# Oryza sativa Probable gamma-aminobutyrate transaminase 3, mitochondrial (Os08g0205900)

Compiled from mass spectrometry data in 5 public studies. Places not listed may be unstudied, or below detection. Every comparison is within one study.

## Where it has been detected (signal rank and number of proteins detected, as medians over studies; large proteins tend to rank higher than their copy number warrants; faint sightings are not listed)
- leaf (Oryza sativa with Magnaporthe oryzae): #280 of 1600 (1 study)
- seed: #820 of 6000 (1 study)
- leaf: #1700 of 7500 (3 studies, 1300 to 2300)
- shoot (Oryza sativa with Rhizoctonia solani): #1500 of 4300 (1 study)
- shoot: #1500 of 4300 (1 study)
- anther: #1200 of 2000 (1 study)

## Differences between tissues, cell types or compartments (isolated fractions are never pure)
- Oryza sativa | seed vs leaf | 2.8x higher (n=3)